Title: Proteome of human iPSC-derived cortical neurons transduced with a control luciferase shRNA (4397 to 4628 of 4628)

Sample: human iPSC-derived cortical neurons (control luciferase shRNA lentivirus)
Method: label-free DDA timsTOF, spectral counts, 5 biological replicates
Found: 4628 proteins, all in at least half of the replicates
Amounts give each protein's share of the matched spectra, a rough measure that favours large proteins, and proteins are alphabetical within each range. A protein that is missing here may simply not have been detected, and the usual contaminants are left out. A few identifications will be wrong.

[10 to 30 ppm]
gene	name
AATF	Protein AATF
ACAD11	Acyl-CoA dehydrogenase family member 11
ACSF3	Malonate--CoA ligase ACSF3, mitochondrial
ALKBH5	RNA demethylase ALKBH5
ANXA11	Annexin A11
BABAM2	BRISC and BRCA1-A complex member 2
BRF1	Transcription factor IIIB 90 kDa subunit
C1orf43	Protein C1orf43
C2orf69	Mitochondrial protein C2orf69
CAPN12	Calpain-12
CBX4	E3 SUMO-protein ligase CBX4
CCDC30	Coiled-coil domain-containing protein 30
CCNT1	Cyclin-T1
CDK16	Cyclin-dependent kinase 16
CELF5	CUGBP Elav-like family member 5
CELSR2	Cadherin EGF LAG seven-pass G-type receptor 2
CES2	Cocaine esterase
CLIP3	CAP-Gly domain-containing linker protein 3
CNOT9	CCR4-NOT transcription complex subunit 9
COPE	Coatomer subunit epsilon
COX20	Cytochrome c oxidase assembly protein COX20, mitochondrial
DCUN1D5	DCN1-like protein 5
DHRS13	Dehydrogenase/reductase SDR family member 13
DHX16	Pre-mRNA-splicing factor ATP-dependent RNA helicase DHX16
DOCK9	Dedicator of cytokinesis protein 9
DVL2	Segment polarity protein dishevelled homolog DVL-2
ELFN2	Protein phosphatase 1 regulatory subunit 29
FAM117B	Protein FAM117B
FDXR	NADPH:adrenodoxin oxidoreductase, mitochondrial
FNDC10	Fibronectin type III domain-containing protein 10
FUCA2	Plasma alpha-L-fucosidase
GABRG3	Gamma-aminobutyric acid receptor subunit gamma-3
GRPEL2	GrpE protein homolog 2, mitochondrial
GUCY1A1	Guanylate cyclase soluble subunit alpha-1
H1-0	Histone H1.0
HDAC5	Histone deacetylase 5
HEBP2	Heme-binding protein 2
HMBS	Porphobilinogen deaminase
IFT122	Intraflagellar transport protein 122 homolog
IRS2	Insulin receptor substrate 2
JAM2	Junctional adhesion molecule B
KIAA0319L	Dyslexia-associated protein KIAA0319-like protein
LAMTOR2	Ragulator complex protein LAMTOR2
LMF2	Lipase maturation factor 2
LRRTM4	Leucine-rich repeat transmembrane neuronal protein 4
LSG1	Large subunit GTPase 1 homolog
LYZ	Lysozyme C
MACROD2	ADP-ribose glycohydrolase MACROD2
MFSD10	Major facilitator superfamily domain-containing protein 10
MFSD3	Major facilitator superfamily domain-containing protein 3
MINDY2	Ubiquitin carboxyl-terminal hydrolase MINDY-2
MOCS2	Molybdopterin synthase catalytic subunit
MON1A	Vacuolar fusion protein MON1 homolog A
MRPL17	Large ribosomal subunit protein bL17m
MRPL57	Large ribosomal subunit protein mL63
MRPS15	Small ribosomal subunit protein uS15m
MRPS2	Small ribosomal subunit protein uS2m
MRPS24	Small ribosomal subunit protein uS3m
NES	Nestin
NEU3	Sialidase-3
NHLRC3	NHL repeat-containing protein 3
NKIRAS2	NF-kappa-B inhibitor-interacting Ras-like protein 2
NSG2	Neuronal vesicle trafficking-associated protein 2
PCID2	PCI domain-containing protein 2
PDE3A	cGMP-inhibited 3',5'-cyclic phosphodiesterase 3A
PES1	Pescadillo homolog
PRPS2	Ribose-phosphate pyrophosphokinase 2
RBBP5	Retinoblastoma-binding protein 5
RBBP9	Serine hydrolase RBBP9
RDH13	Retinol dehydrogenase 13
RPL36AL	Ribosomal protein eL42-like
RSL24D1	Probable ribosome biogenesis protein RLP24
SC5D	Lathosterol oxidase
SCAP	Sterol regulatory element-binding protein cleavage-activating protein
SEPTIN4	Septin-4
SERPINB8	Serpin B8
SLC20A2	Sodium-dependent phosphate transporter 2
SMOC1	SPARC-related modular calcium-binding protein 1
SNRPB2	U2 small nuclear ribonucleoprotein B''
SORCS3	VPS10 domain-containing receptor SorCS3
SPART	Spartin
SPTBN4	Spectrin beta chain, non-erythrocytic 4
SWAP70	Switch-associated protein 70
TBC1D22B	TBC1 domain family member 22B
TMEM11	Transmembrane protein 11, mitochondrial
TMEM169	Transmembrane protein 169
TSPAN14	Tetraspanin-14
TTL	Tubulin--tyrosine ligase
TUSC2	Tumor suppressor candidate 2
TXNDC12	Thioredoxin domain-containing protein 12
UBE2E2	Ubiquitin-conjugating enzyme E2 E2
UBE3C	Ubiquitin-protein ligase E3C
UCK2	Uridine-cytidine kinase 2
USP49	Ubiquitin carboxyl-terminal hydrolase 49
WRN	Bifunctional 3'-5' exonuclease/ATP-dependent helicase WRN
YIF1A	Protein YIF1A
ZFYVE9	Zinc finger FYVE domain-containing protein 9

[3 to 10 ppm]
gene name	name
ABCC1	Multidrug resistance-associated protein 1
ACAP3	Arf-GAP with coiled-coil, ANK repeat and PH domain-containing protein 3
ACVR1	Activin receptor type-1
AHNAK	Neuroblast differentiation-associated protein AHNAK
AJM1	Apical junction component 1 homolog
AKAP11	A-kinase anchor protein 11
AMN1	Protein AMN1 homolog
ANAPC7	Anaphase-promoting complex subunit 7
ANKH	Mineralization regulator ANKH
ARL15	ADP-ribosylation factor-like protein 15
ATOX1	Copper transport protein ATOX1
BCL2L13	Bcl-2-like protein 13
BMS1	Ribosome biogenesis protein BMS1 homolog
CA2	Carbonic anhydrase 2
CDC23	Cell division cycle protein 23 homolog
CDC27	Cell division cycle protein 27 homolog
CDH13	Cadherin-13
CDK11A	Cyclin-dependent kinase 11A
CEBPZ	CCAAT/enhancer-binding protein zeta
CHGB	Secretogranin-1
CLTA	Clathrin light chain A
COG7	Conserved oligomeric Golgi complex subunit 7
COMMD7	COMM domain-containing protein 7
COQ7	NADPH-dependent 3-demethoxyubiquinone 3-hydroxylase, mitochondrial
CRELD2	Protein disulfide isomerase CRELD2
DAB1	Disabled homolog 1
DAGLA	Diacylglycerol lipase-alpha
DCTN3	Dynactin subunit 3
DDX19B	ATP-dependent RNA helicase DDX19B
DDX52	Probable ATP-dependent RNA helicase DDX52
DGCR2	Integral membrane protein DGCR2/IDD
DHODH	Dihydroorotate dehydrogenase (quinone), mitochondrial
DNAH5	Dynein axonemal heavy chain 5
DYM	Dymeclin
EIF1	Eukaryotic translation initiation factor 1
ELMOD1	ELMO domain-containing protein 1
EPN1	Epsin-1
F2R	Proteinase-activated receptor 1
FAM120C	Constitutive coactivator of PPAR-gamma-like protein 2
FAM98A	Protein FAM98A
FAR2	Fatty acyl-CoA reductase 2
FBLN1	Fibulin-1
FBXO38	F-box only protein 38
FHIP1B	FHF complex subunit HOOK-interacting protein 1B
GAR1	H/ACA ribonucleoprotein complex subunit 1
GATM	Glycine amidinotransferase, mitochondrial
GGPS1	Geranylgeranyl pyrophosphate synthase
GLMN	Glomulin
GPR107	Protein GPR107
GSTCD	Glutathione S-transferase C-terminal domain-containing protein
GTF2E1	General transcription factor IIE subunit 1
HACE1	E3 ubiquitin-protein ligase HACE1
HEATR1	HEAT repeat-containing protein 1
HSDL2	Hydroxysteroid dehydrogenase-like protein 2
IDUA	Alpha-L-iduronidase
ITGA2	Integrin alpha-2
ITGB8	Integrin beta-8
KCNJ6	G protein-activated inward rectifier potassium channel 2
KDM4B	Lysine-specific demethylase 4B
KIT	Mast/stem cell growth factor receptor Kit
LRATD1	Protein LRATD1
LYST	Lysosomal-trafficking regulator
MAP3K4	Mitogen-activated protein kinase kinase kinase 4
MARCHF1	E3 ubiquitin-protein ligase MARCHF1
MBD1	Methyl-CpG-binding domain protein 1
MDK	Midkine
MICAL1	[F-actin]-monooxygenase MICAL1
MIEF1	Mitochondrial dynamics protein MIEF1
MRPL27	Large ribosomal subunit protein bL27m
MRPL51	Large ribosomal subunit protein mL51
MRPS7	Small ribosomal subunit protein uS7m
NDUFAF2	NADH dehydrogenase [ubiquinone] 1 alpha subcomplex assembly factor 2
NFAT5	Nuclear factor of activated T-cells 5
NHERF1	Na(+)/H(+) exchange regulatory cofactor NHE-RF1
NLE1	Notchless protein homolog 1
NPC1	NPC intracellular cholesterol transporter 1
NR2C2	Nuclear receptor subfamily 2 group C member 2
NSG1	Neuronal vesicle trafficking-associated protein 1
NUP88	Nuclear pore complex protein Nup88
OCLN	Occludin
OSBPL1A	Oxysterol-binding protein-related protein 1
PDE7A	High affinity 3',5'-cyclic-AMP phosphodiesterase 7A
PDZD4	PDZ domain-containing protein 4
PEG10	Retrotransposon-derived protein PEG10
PEX3	Peroxisomal biogenesis factor 3
PIEZO2	Piezo-type mechanosensitive ion channel component 2
POP7	Ribonuclease P protein subunit p20
PPP1R13B	Apoptosis-stimulating of p53 protein 1
PPP2R5A	Serine/threonine-protein phosphatase 2A 56 kDa regulatory subunit alpha isoform
PPP4R1	Serine/threonine-protein phosphatase 4 regulatory subunit 1
PRORP	Mitochondrial ribonuclease P catalytic subunit
PSEN1	Presenilin-1
PYCR3	Pyrroline-5-carboxylate reductase 3
RABGGTB	Geranylgeranyl transferase type-2 subunit beta
RADIL	Ras-associating and dilute domain-containing protein
RADX	RPA-related protein RADX
RCOR1	REST corepressor 1
RETSAT	All-trans-retinol 13,14-reductase
RIMBP2	RIMS-binding protein 2
RTF1	RNA polymerase-associated protein RTF1 homolog
RUFY4	RUN and FYVE domain-containing protein 4
SCAF1	Splicing factor, arginine/serine-rich 19
SCO2	Protein SCO2 homolog, mitochondrial
SELENBP1	Methanethiol oxidase
SELENOT	Thioredoxin reductase-like selenoprotein T
SIRT3	NAD-dependent protein deacetylase sirtuin-3, mitochondrial
SLC18A3	Vesicular acetylcholine transporter
SLC1A6	Excitatory amino acid transporter 4
SOAT1	Sterol O-acyltransferase 1
SOS2	Son of sevenless homolog 2
SPATA7	Spermatogenesis-associated protein 7
SSU72	RNA polymerase II subunit A C-terminal domain phosphatase SSU72
STAG2	Cohesin subunit SA-2
STAT1	Signal transducer and activator of transcription 1-alpha/beta
STX2	Syntaxin-2
TAF1C	TATA box-binding protein-associated factor RNA polymerase I subunit C
TATDN1	Deoxyribonuclease TATDN1
TBC1D9	TBC1 domain family member 9
TBCEL	Tubulin-specific chaperone cofactor E-like protein
TELO2	Telomere length regulation protein TEL2 homolog
TGFB1	Transforming growth factor beta-1 proprotein
TLN1	Talin-1
TMED1	Transmembrane emp24 domain-containing protein 1
TMEM175	Endosomal/lysosomal proton channel TMEM175
TMEM41A	Transmembrane protein 41A
TRO	Trophinin
TSPAN13	Tetraspanin-13
TTC1	Tetratricopeptide repeat protein 1
VANGL1	Vang-like protein 1
VASH1	Tubulinyl-Tyr carboxypeptidase 1
WDR54	WD repeat-containing protein 54
ZCCHC17	Zinc finger CCHC domain-containing protein 17
ZFYVE27	Protrudin
ZMYND11	Zinc finger MYND domain-containing protein 11
ZNF462	Zinc finger protein 462